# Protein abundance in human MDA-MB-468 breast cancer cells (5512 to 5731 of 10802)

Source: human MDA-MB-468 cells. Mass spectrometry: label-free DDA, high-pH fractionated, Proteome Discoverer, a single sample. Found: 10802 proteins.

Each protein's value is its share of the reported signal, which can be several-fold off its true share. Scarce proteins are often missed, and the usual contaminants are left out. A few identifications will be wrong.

| rank | gene | accession | amount (ppm) |
| --- | --- | --- | --- |
| 5512 | ARMC9 | Q7Z3E5 | 12 |
| 5513 | HECA | Q9UBI9 | 12 |
| 5514 | RUFY3 | Q7L099 | 12 |
| 5515 | ZCCHC9 | Q8N567 | 12 |
| 5516 | COMMD8 | Q9NX08 | 12 |
| 5517 | DEGS1 | O15121 | 12 |
| 5518 | MCF2L | O15068 | 12 |
| 5519 | SEPHS2 | Q99611 | 12 |
| 5520 | TEX2 | Q8IWB9 | 12 |
| 5521 | ZFYVE19 | Q96K21 | 12 |
| 5522 | ETNK1 | Q9HBU6 | 12 |
| 5523 | LRCH1 | Q9Y2L9 | 12 |
| 5524 | MST1R | Q04912 | 12 |
| 5525 | SECISBP2 | Q96T21 | 12 |
| 5526 | VPS72 | Q15906 | 12 |
| 5527 | SLC7A1 | P30825 | 12 |
| 5528 | VAMP3 | Q15836 | 12 |
| 5529 | PRPF18 | Q99633 | 12 |
| 5530 | COL6A2 | P12110 | 12 |
| 5531 | ADGRG6 | Q86SQ4 | 12 |
| 5532 | KBTBD11 | O94819 | 12 |
| 5533 | IFNAR1 | P17181 | 12 |
| 5534 | NACC2 | Q96BF6 | 12 |
| 5535 | GTF2H4 | Q92759 | 12 |
| 5536 | NUDT15 | Q9NV35 | 12 |
| 5537 | NUP42 | O15504 | 12 |
| 5538 | CIR1 | Q86X95 | 12 |
| 5539 | ELMO2 | Q96JJ3 | 12 |
| 5540 | ATAD5 | Q96QE3 | 12 |
| 5541 | PLCB4 | Q15147 | 12 |
| 5542 | NCAM1 | P13591 | 12 |
| 5543 | RRAGC | Q9HB90 | 12 |
| 5544 | WDR54 | Q9H977 | 12 |
| 5545 | CHMP4C | Q96CF2 | 12 |
| 5546 | COMMD1 | Q8N668 | 12 |
| 5547 | METTL14 | Q9HCE5 | 12 |
| 5548 | MAP4K3 | Q8IVH8 | 12 |
| 5549 | WIPI2 | Q9Y4P8 | 12 |
| 5550 | TNS4 | Q8IZW8 | 12 |
| 5551 | CDR2L | Q86X02 | 12 |
| 5552 | PARVB | Q9HBI1 | 12 |
| 5553 | NOTCH1 | P46531 | 12 |
| 5554 | VPS8 | Q8N3P4 | 12 |
| 5555 | ESCO2 | Q56NI9 | 12 |
| 5556 | PLCB1 | Q9NQ66 | 12 |
| 5557 | PPP1CC | P36873 | 12 |
| 5558 | PTMA | P06454 | 12 |
| 5559 | MAP3K4 | Q9Y6R4 | 12 |
| 5560 | ITPKC | Q96DU7 | 12 |
| 5561 | TLK2 | Q86UE8 | 12 |
| 5562 | CDK10 | Q15131 | 12 |
| 5563 | FERMT1 | Q9BQL6 | 12 |
| 5564 | SH2D3A | Q9BRG2 | 12 |
| 5565 | CNPY4 | Q8N129 | 12 |
| 5566 | CFB | P00751 | 12 |
| 5567 | CENPH | Q9H3R5 | 12 |
| 5568 | DAPK1 | P53355 | 12 |
| 5569 | IGSF8 | Q969P0 | 12 |
| 5570 | HEMK2 | Q9Y5N5 | 12 |
| 5571 | AGPAT2 | O15120 | 12 |
| 5572 | SNX17 | Q15036 | 12 |
| 5573 | FOXP1 | Q9H334 | 12 |
| 5574 | ROR1 | Q01973 | 12 |
| 5575 | KBTBD2 | Q8IY47 | 12 |
| 5576 | NEK6 | Q9HC98 | 12 |
| 5577 | KIF18A | Q8NI77 | 12 |
| 5578 | SYNM | O15061 | 12 |
| 5579 | WNT6 | Q9Y6F9 | 12 |
| 5580 | TMEM65 | Q6PI78 | 12 |
| 5581 | BSCL2 | Q96G97 | 12 |
| 5582 | ABCB1 | P08183 | 12 |
| 5583 | CD276 | Q5ZPR3 | 12 |
| 5584 | DOK1 | Q99704 | 12 |
| 5585 | PSTPIP2 | Q9H939 | 12 |
| 5586 | SNTB1 | Q13884 | 12 |
| 5587 | CBLL1 | Q75N03 | 12 |
| 5588 | ZNF316 | A6NFI3 | 12 |
| 5589 | KMT2C | Q8NEZ4 | 12 |
| 5590 | FBH1 | Q8NFZ0 | 12 |
| 5591 | PIGR | P01833 | 12 |
| 5592 | FAM135A | Q9P2D6 | 12 |
| 5593 | KCTD18 | Q6PI47 | 12 |
| 5594 | KLK5 | Q9Y337 | 12 |
| 5595 | TSKU | Q8WUA8 | 12 |
| 5596 | NCS1 | P62166 | 12 |
| 5597 | FBXL6 | Q8N531 | 12 |
| 5598 | KIFAP3 | Q92845 | 12 |
| 5599 | TMED3 | Q9Y3Q3 | 12 |
| 5600 | PYGO2 | Q9BRQ0 | 12 |
| 5601 | LDLRAP1 | Q5SW96 | 12 |
| 5602 | NDOR1 | Q9UHB4 | 12 |
| 5603 | CUSTOS | Q96C57 | 12 |
| 5604 | LIMK2 | P53671 | 12 |
| 5605 | EXD2 | Q9NVH0 | 12 |
| 5606 | MAPK12 | P53778 | 12 |
| 5607 | A1CF | Q9NQ94 | 12 |
| 5608 | CNNM1 | Q9NRU3 | 12 |
| 5609 | FAM98C | Q17RN3 | 12 |
| 5610 | CDK16 | Q00536 | 12 |
| 5611 | NEBL | O76041 | 12 |
| 5612 | ZCCHC3 | Q9NUD5 | 12 |
| 5613 | ANKRD54 | Q6NXT1 | 12 |
| 5614 | FBXW9 | Q5XUX1 | 12 |
| 5615 | RSPRY1 | Q96DX4 | 12 |
| 5616 | UQCC1 | Q9NVA1 | 12 |
| 5617 | RECQL4 | O94761 | 12 |
| 5618 | C19orf47 | Q8N9M1 | 12 |
| 5619 | BORCS6 | Q96GS4 | 12 |
| 5620 | LAMA1 | P25391 | 12 |
| 5621 | KAT14 | Q9H8E8 | 12 |
| 5622 | MITD1 | Q8WV92 | 12 |
| 5623 | ZCCHC14 | Q8WYQ9 | 12 |
| 5624 | ZKSCAN8 | Q15776 | 12 |
| 5625 | NDUFA3 | O95167 | 12 |
| 5626 | ZNF362 | Q5T0B9 | 12 |
| 5627 | RFWD3 | Q6PCD5 | 12 |
| 5628 | ZGPAT | Q8N5A5 | 12 |
| 5629 | NEMP1 | O14524 | 11 |
| 5630 | BBX | Q8WY36 | 11 |
| 5631 | CPNE8 | Q86YQ8 | 11 |
| 5632 | KLF5 | Q13887 | 11 |
| 5633 | MTARC1 | Q5VT66 | 11 |
| 5634 | PDCD2 | Q16342 | 11 |
| 5635 | ST7 | Q9NRC1 | 11 |
| 5636 | TLE1 | Q04724 | 11 |
| 5637 | NT5C3B | Q969T7 | 11 |
| 5638 | ZNF668 | Q96K58 | 11 |
| 5639 | INO80 | Q9ULG1 | 11 |
| 5640 | IFT172 | Q9UG01 | 11 |
| 5641 | COX17 | Q14061 | 11 |
| 5642 | TSPAN15 | O95858 | 11 |
| 5643 | COMMD6 | Q7Z4G1 | 11 |
| 5644 | INPP5F | Q9Y2H2 | 11 |
| 5645 | CCDC9B | Q6ZUT6 | 11 |
| 5646 | CIB1 | Q99828 | 11 |
| 5647 | D2HGDH | Q8N465 | 11 |
| 5648 | RBSN | Q9H1K0 | 11 |
| 5649 | DCTD | P32321 | 11 |
| 5650 | CLDN3 | O15551 | 11 |
| 5651 | ST3GAL4 | Q11206 | 11 |
| 5652 | ADAT1 | Q9BUB4 | 11 |
| 5653 | IRS2 | Q9Y4H2 | 11 |
| 5654 | TSEN15 | Q8WW01 | 11 |
| 5655 | TSC1 | Q92574 | 11 |
| 5656 | AAGAB | Q6PD74 | 11 |
| 5657 | TMPRSS2 | O15393 | 11 |
| 5658 | EFCAB14 | O75071 | 11 |
| 5659 | MAD2L2 | Q9UI95 | 11 |
| 5660 | FAM210A | Q96ND0 | 11 |
| 5661 | NADK | O95544 | 11 |
| 5662 | ORM1 | P02763 | 11 |
| 5663 | SPPL2A | Q8TCT8 | 11 |
| 5664 | NCBP2AS2 | Q69YL0 | 11 |
| 5665 | PPCDC | Q96CD2 | 11 |
| 5666 | ZFYVE1 | Q9HBF4 | 11 |
| 5667 | MED21 | Q13503 | 11 |
| 5668 | LGALS8 | O00214 | 11 |
| 5669 | TBC1D24 | Q9ULP9 | 11 |
| 5670 | ARB2A | Q8WUF8 | 11 |
| 5671 | PIK3R2 | O00459 | 11 |
| 5672 | NOSTRIN | Q8IVI9 | 11 |
| 5673 | PAXIP1 | Q6ZW49 | 11 |
| 5674 | POLR3F | Q9H1D9 | 11 |
| 5675 | TTC39C | Q8N584 | 11 |
| 5676 | RBM4B | Q9BQ04 | 11 |
| 5677 | CYBC1 | Q9BQA9 | 11 |
| 5678 | PUS10 | Q3MIT2 | 11 |
| 5679 | GLRX5 | Q86SX6 | 11 |
| 5680 | COA1 | Q9GZY4 | 11 |
| 5681 | CHDH | Q8NE62 | 11 |
| 5682 | NOS1AP | O75052 | 11 |
| 5683 | ZFP36L1 | Q07352 | 11 |
| 5684 | KYAT1 | Q16773 | 11 |
| 5685 | SCIN | Q9Y6U3 | 11 |
| 5686 | NOP10 | Q9NPE3 | 11 |
| 5687 | PLEK2 | Q9NYT0 | 11 |
| 5688 | MAFF | Q9ULX9 | 11 |
| 5689 | DPH1 | Q9BZG8 | 11 |
| 5690 | WDR41 | Q9HAD4 | 11 |
| 5691 | FCHSD2 | O94868 | 11 |
| 5692 | PIAS3 | Q9Y6X2 | 11 |
| 5693 | ERICH5 | Q6P6B1 | 11 |
| 5694 | EI24 | O14681 | 11 |
| 5695 | SACS | Q9NZJ4 | 11 |
| 5696 | RP9 | Q8TA86 | 11 |
| 5697 | FA2H | Q7L5A8 | 11 |
| 5698 | DENND6A | Q8IWF6 | 11 |
| 5699 | CCP110 | O43303 | 11 |
| 5700 | ARMC1 | Q9NVT9 | 11 |
| 5701 | KBTBD4 | Q9NVX7 | 11 |
| 5702 | CPS1 | P31327 | 11 |
| 5703 | MAPK7 | Q13164 | 11 |
| 5704 | PRAF2 | O60831 | 11 |
| 5705 | GALNT6 | Q8NCL4 | 11 |
| 5706 | RXRA | P19793 | 11 |
| 5707 | CPTP | Q5TA50 | 11 |
| 5708 | TGOLN2 | O43493 | 11 |
| 5709 | PHF20L1 | A8MW92 | 11 |
| 5710 | RUNX1 | Q01196 | 11 |
| 5711 | PCDHGC3 | Q9UN70 | 11 |
| 5712 | MRPL10 | Q7Z7H8 | 11 |
| 5713 | SLC4A11 | Q8NBS3 | 11 |
| 5714 | TMEM201 | Q5SNT2 | 11 |
| 5715 | STX8 | Q9UNK0 | 11 |
| 5716 | ING4 | Q9UNL4 | 11 |
| 5717 | TBC1D22B | Q9NU19 | 11 |
| 5718 | IFRD2 | Q12894 | 11 |
| 5719 | LRIG2 | O94898 | 11 |
| 5720 | MFSD6 | Q6ZSS7 | 11 |
| 5721 | CDC7 | O00311 | 11 |
| 5722 | MMAA | Q8IVH4 | 11 |
| 5723 | SAAL1 | Q96ER3 | 11 |
| 5724 | AP3M2 | P53677 | 11 |
| 5725 | RNF126 | Q9BV68 | 11 |
| 5726 | VPS13D | Q5THJ4 | 11 |
| 5727 | RNF220 | Q5VTB9 | 11 |
| 5728 | RAP2B | P61225 | 11 |
| 5729 | FXN | Q16595 | 11 |
| 5730 | DGCR6 | Q14129 | 11 |
| 5731 | MT-CO3 | P00414 | 11 |